Title: Drosophila melanogaster Spn55B SD11922p

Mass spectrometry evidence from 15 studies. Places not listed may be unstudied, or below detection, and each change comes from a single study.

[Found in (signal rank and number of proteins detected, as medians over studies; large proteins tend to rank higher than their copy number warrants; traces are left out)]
* midgut — no. 94 of 1400 (3 studies, 65 to 270)
* prepupa — no. 580 of 6900 (1 study)
* S2R+ cells — no. 1200 of 4200 (1 study)
* S2 cells — no. 880 of 1400 (1 study)
* S2 cells (Drosophila melanogaster with Cricket paralysis virus) — no. 910 of 1400 (1 study)
* larva — no. 1800 of 5100 (2 studies, 1200 to 2400)
* whole body — no. 1800 of 4900 (2 studies, 1500 to 2100)
* head — no. 2900 of 5300 (3 studies, 1900 to 3000)
* testis — no. 3100 of 5700 (1 study)

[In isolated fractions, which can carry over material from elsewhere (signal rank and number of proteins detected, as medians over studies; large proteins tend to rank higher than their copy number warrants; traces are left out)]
* L2-4 cells, cytoplasm — no. 360 of 3300 (1 study)
* L2-4 cells, chromatin — no. 560 of 3400 (1 study)
* L2-4 cells, membranes — no. 620 of 3900 (1 study)
* L2-4 cells, soluble nuclear extract — no. 690 of 3800 (1 study)

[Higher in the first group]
* fat body of third instar Drosophila melanogaster larvae | POLγ exonuclease-deficient mtDNA mutator vs tamas wild-type control | 1.7-fold (n=4)
* dissected guts of adult male Drosophila melanogaster | P. entomophila infection (6 h) vs uninfected | 1.5-fold (n=5)
* indirect flight muscles of adult Drosophila melanogaster | salm knockdown vs wild type | 1.9-fold (n=2)

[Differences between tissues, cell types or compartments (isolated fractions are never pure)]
* Drosophila melanogaster | jump muscle vs flight muscle | 1.9-fold lower (n=2)